== Proteome of fresh-frozen rat skeletal muscle (rows 1–180 of 1444) ==

Rat skeletal muscle was snap-frozen on dry ice and processed with a rapid one-pot protocol. It combines heat denaturation, bead-beating homogenisation and pressure-cycling-assisted trypsin digestion. Peptides were analysed by data-independent acquisition mass spectrometry.

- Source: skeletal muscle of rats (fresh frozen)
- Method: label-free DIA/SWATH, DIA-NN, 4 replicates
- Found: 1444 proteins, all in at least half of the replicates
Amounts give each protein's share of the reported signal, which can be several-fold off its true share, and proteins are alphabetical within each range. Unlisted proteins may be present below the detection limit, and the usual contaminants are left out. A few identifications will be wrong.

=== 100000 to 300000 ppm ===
- Actg2/Acta1 – Actin, gamma-enteric smooth muscle

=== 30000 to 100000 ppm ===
- Ckm – Creatine kinase M-type
- Gapdh – Glyceraldehyde-3-phosphate dehydrogenase

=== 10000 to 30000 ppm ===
- Acta1 – Actin, alpha skeletal muscle
- Aldoa – Fructose-bisphosphate aldolase A
- Atp2a1 – Sarcoplasmic/endoplasmic reticulum calcium ATPase 1
- Ca3 – Carbonic anhydrase 3
- Hbb – Hemoglobin subunit beta-1
- Mb – Myoglobin
- Myh3/Myh4 – Myosin-3
- Myh4 – Myosin-4
- Myh7 – Myosin-7
- Myh8 – Myosin-8
- Myl1 – Myosin light chain 1/3, skeletal muscle isoform
- Myl11 – Myosin regulatory light chain 11
- Myl3 – Myosin light chain 3
- Tnni2 – Troponin I, fast skeletal muscle
- Tnnt3 – Troponin T, fast skeletal muscle
- Tpm1 – Tropomyosin alpha-1 chain
- Tpm2 – Tropomyosin beta chain

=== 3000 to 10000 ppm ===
- Abcb6 – ATP-binding cassette sub-family B member 6
- Alb – Albumin
- Atp5f1a – ATP synthase F(1) complex subunit alpha, mitochondrial
- Atp5f1b – ATP synthase F(1) complex catalytic subunit beta, mitochondrial
- Casq1 – Calsequestrin-1
- Ckmt2 – Creatine kinase S-type, mitochondrial
- Col1a1 – Collagen alpha-1(I) chain
- Col1a2 – Collagen alpha-2(I) chain
- Eno3 – Beta-enolase
- Fabp3 – Fatty acid-binding protein, heart
- Fhl1 – Four and a half LIM domains protein 1
- H2bc1 – Histone H2B type 1-A
- Hba1 – Hemoglobin subunit alpha-1/2
- Idh2 – Isocitrate dehydrogenase [NADP], mitochondrial
- Ldha – L-lactate dehydrogenase A chain
- Mdh1 – Malate dehydrogenase, cytoplasmic
- Mdh2 – Malate dehydrogenase, mitochondrial
- Myh6/Myh7 – Myosin-6
- Myl2 – Myosin regulatory light chain 2, ventricular/cardiac muscle isoform
- Pgam2 – Phosphoglycerate mutase 2
- Pgk1 – Phosphoglycerate kinase 1
- Pkm – Pyruvate kinase PKM
- Pvalb – Parvalbumin alpha
- Pygm – Glycogen phosphorylase, muscle form
- Slc25a4/Slc25a5 – ADP/ATP translocase 1
- Tpi1 – Triosephosphate isomerase

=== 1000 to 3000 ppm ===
- Aco2 – Aconitate hydratase, mitochondrial
- Actn1 – Alpha-actinin-1
- Adgrl3 – Adhesion G protein-coupled receptor L3
- Atp5f1c – ATP synthase F(1) complex subunit gamma, mitochondrial
- Atp5pf – ATP synthase peripheral stalk subunit F6, mitochondrial
- Atp5po – ATP synthase peripheral stalk subunit OSCP, mitochondrial
- Cox4i1 – Cytochrome c oxidase subunit 4 isoform 1, mitochondrial
- Cox5a – Cytochrome c oxidase subunit 5A, mitochondrial
- Cox5b – Cytochrome c oxidase subunit 5B, mitochondrial
- Cox6c2 – Cytochrome c oxidase subunit 6C-2
- Cryab – Alpha-crystallin B chain
- Cycs – Cytochrome c, somatic
- Des – Desmin
- Eno1 – Alpha-enolase
- Got1 – Aspartate aminotransferase, cytoplasmic
- Got2 – Aspartate aminotransferase, mitochondrial
- H1-4 – Histone H1.4
- H3-3b – Histone H3.3
- H4c2 – Histone H4
- Hspa8 – Heat shock cognate 71 kDa protein
- Ldhb – L-lactate dehydrogenase B chain
- Mt-co2 – Cytochrome c oxidase subunit 2
- Mybpc1 – Myosin-binding protein C, slow-type
- Ndufv2 – NADH dehydrogenase [ubiquinone] flavoprotein 2, mitochondrial
- P11517 – Hemoglobin subunit beta-2
- Park7 – Parkinson disease protein 7 homolog
- Pdlim5 – PDZ and LIM domain protein 5
- Pebp1 – Phosphatidylethanolamine-binding protein 1
- Pgm1 – Phosphoglucomutase-1
- Pygl – Glycogen phosphorylase, liver form
- Q00715 – Histone H2B type 1
- Rps27a – Ubiquitin-ribosomal protein eS31 fusion protein
- Slc25a3 – Solute carrier family 25 member 3
- Sod1 – Superoxide dismutase [Cu-Zn]
- Tnni1 – Troponin I, slow skeletal muscle
- Tnnt1 – Troponin T, slow skeletal muscle
- Tpm3 – Tropomyosin alpha-3 chain
- Tubb3 – Tubulin beta-3 chain
- Tubb4b – Tubulin beta-4B chain
- Uqcrc1 – Cytochrome b-c1 complex subunit 1, mitochondrial
- Vdac1 – Non-selective voltage-gated ion channel VDAC1

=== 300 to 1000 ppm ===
- Acaa2 – 3-ketoacyl-CoA thiolase, mitochondrial
- Acadl – Long-chain specific acyl-CoA dehydrogenase, mitochondrial
- Acadm – Medium-chain specific acyl-CoA dehydrogenase, mitochondrial
- Acadvl – Very long-chain specific acyl-CoA dehydrogenase, mitochondrial
- Acat1 – Acetyl-CoA acetyltransferase, mitochondrial
- Actb/Actg1 – Actin, cytoplasmic 1
- Ak1 – Adenylate kinase isoenzyme 1
- Akr1b1 – Aldo-keto reductase family 1 member B1
- Anxa6 – Annexin A6
- Atp2a2 – Sarcoplasmic/endoplasmic reticulum calcium ATPase 2
- Atp2a3 – Sarcoplasmic/endoplasmic reticulum calcium ATPase 3
- Atp5f1d – ATP synthase F(1) complex subunit delta, mitochondrial
- Atp5me – ATP synthase F(0) complex subunit e, mitochondrial
- Atp5mf – ATP synthase F(0) complex subunit f, mitochondrial
- Atp5pb – ATP synthase peripheral stalk subunit b, mitochondrial
- Atp5pd – ATP synthase peripheral stalk subunit d, mitochondrial
- Bin1 – Myc box-dependent-interacting protein 1
- Calm1/Calm2/Calm3 – Calmodulin-1
- Cisd1 – CDGSH iron-sulfur domain-containing protein 1
- Coq8a – Atypical kinase COQ8A, mitochondrial
- Coq9 – Ubiquinone biosynthesis protein COQ9, mitochondrial
- Cs – Citrate synthase, mitochondrial
- Dbi – Acyl-CoA-binding protein
- Dcn – Decorin
- Dlat – Dihydrolipoyllysine-residue acetyltransferase component of pyruvate dehydrogenase complex, mitochondrial
- Dld – Dihydrolipoyl dehydrogenase, mitochondrial
- Dlst – Dihydrolipoyllysine-residue succinyltransferase component of 2-oxoglutarate dehydrogenase complex, mitochondrial
- Eef1a2 – Elongation factor 1-alpha 2
- Eef2 – Elongation factor 2
- Etfa – Electron transfer flavoprotein subunit alpha, mitochondrial
- Etfb – Electron transfer flavoprotein subunit beta
- Fabp4 – Fatty acid-binding protein, adipocyte
- Fh – Fumarate hydratase, mitochondrial
- Flnc – Filamin-C
- Fmod – Fibromodulin
- Glo1 – Lactoylglutathione lyase
- Gpd1 – Glycerol-3-phosphate dehydrogenase [NAD(+)], cytoplasmic
- Gpi – Glucose-6-phosphate isomerase
- H2aj/H2ac18 – Histone H2A.J
- Hadh – Hydroxyacyl-coenzyme A dehydrogenase, mitochondrial
- Hadha – Trifunctional enzyme subunit alpha, mitochondrial
- Hadhb – Trifunctional enzyme subunit beta, mitochondrial
- Hint1 – Adenosine 5'-monophosphoramidase HINT1
- Hsp90ab1 – Heat shock protein HSP 90-beta
- Hspa1l – Heat shock 70 kDa protein 1-like
- Hspb1 – Heat shock protein beta-1
- Hspb6 – Heat shock protein beta-6
- Hspd1 – 60 kDa heat shock protein, mitochondrial
- Hspe1 – 10 kDa heat shock protein, mitochondrial
- Idh3a – Isocitrate dehydrogenase [NAD] subunit alpha, mitochondrial
- Itpkc – Inositol-trisphosphate 3-kinase C
- Klhl41 – Kelch-like protein 41
- Krt18 – Keratin, type I cytoskeletal 18
- Lgals1 – Galectin-1
- Lum – Lumican
- Mif – Macrophage migration inhibitory factor
- Mpz – Myelin protein P0
- Ndufs1 – NADH-ubiquinone oxidoreductase 75 kDa subunit, mitochondrial
- Ndufs4 – NADH dehydrogenase [ubiquinone] iron-sulfur protein 4, mitochondrial
- Ndufs6 – NADH dehydrogenase [ubiquinone] iron-sulfur protein 6, mitochondrial
- Nme2/Nme1 – Nucleoside diphosphate kinase B
- Ogdh – 2-oxoglutarate dehydrogenase complex component E1
- P56571 – ES1 protein homolog, mitochondrial
- Pck1 – Phosphoenolpyruvate carboxykinase, cytosolic [GTP]
- Pdha1 – Pyruvate dehydrogenase E1 component subunit alpha, somatic form, mitochondrial
- Pdhb – Pyruvate dehydrogenase E1 component subunit beta, mitochondrial
- Pdlim3 – PDZ and LIM domain protein 3
- Pdlim7 – PDZ and LIM domain protein 7
- Pfkm – ATP-dependent 6-phosphofructokinase, muscle type
- Plec – Plectin
- Prdx1 – Peroxiredoxin-1
- Prdx2 – Peroxiredoxin-2
- Prdx5 – Peroxiredoxin-5, mitochondrial
- Prdx6 – Peroxiredoxin-6
- Pygb – Glycogen phosphorylase, brain form
- Ryr1 – Ryanodine receptor 1
- Sdha – Succinate dehydrogenase [ubiquinone] flavoprotein subunit, mitochondrial
- Sdhb – Succinate dehydrogenase [ubiquinone] iron-sulfur subunit, mitochondrial
- Sod2 – Superoxide dismutase [Mn], mitochondrial
- Sord – Sorbitol dehydrogenase
- Suclg1 – Succinate--CoA ligase [ADP/GDP-forming] subunit alpha, mitochondrial
- Tf – Serotransferrin
- Trap1 – Heat shock protein 75 kDa, mitochondrial
- Tsnax – Translin-associated protein X
- Tuba4a/Tuba3a/Tuba8/… – Tubulin alpha-4A chain
- Tubb5/Tubb2a/Tubb2b/… – Tubulin beta-5 chain
- Uqcrc2 – Cytochrome b-c1 complex subunit 2, mitochondrial
- Uqcrfs1 – Cytochrome b-c1 complex subunit Rieske, mitochondrial
- Uqcrh – Cytochrome b-c1 complex subunit 6, mitochondrial
- Uqcrq – Cytochrome b-c1 complex subunit 8
- Vdac2 – Non-selective voltage-gated ion channel VDAC2
- Vdac3 – Non-selective voltage-gated ion channel VDAC3
- Ywhag – 14-3-3 protein gamma

The list is led by actin, creatine kinase M, myosin heavy and light chains, tropomyosins and fast troponins, along with glycolytic enzymes such as aldolase A, beta-enolase and phosphoglycerate mutase 2. Both fast (Myh4) and slow (Myh7) myosin heavy chains are detected, consistent with a mix of fibre types. Type I collagen chains come from the connective tissue within the muscle.